# TG 16:0_18:2_22:6;O

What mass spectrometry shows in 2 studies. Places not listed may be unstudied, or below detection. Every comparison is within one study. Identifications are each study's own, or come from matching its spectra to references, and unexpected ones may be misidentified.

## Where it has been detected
  liver (Mus musculus) — 2 studies
  liver tumor (Mus musculus) — 1 study
  brain (Mus musculus) — 1 study

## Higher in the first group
  ethanol binge (5 g/kg, 9 h) vs saline, fat-1 mice on a high-fat diet — liver of female fat-1 transgenic mice fed a high-fat diet — 4× (n=7)